FOCAD, DUF3730 domain-containing protein in Gallus gallus [E1C9A8]

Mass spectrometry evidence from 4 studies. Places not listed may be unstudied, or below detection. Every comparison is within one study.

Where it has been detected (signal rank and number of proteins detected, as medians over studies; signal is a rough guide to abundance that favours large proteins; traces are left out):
  chondrogenic micromass culture — #3000 of 5900 (1 study)
  brain — #3300 of 6300 (1 study)
  bursa of Fabricius (Gallus gallus with Reticuloendotheliosis virus) — #3200 of 5600 (1 study)
  midbrain — #3900 of 5800 (1 study)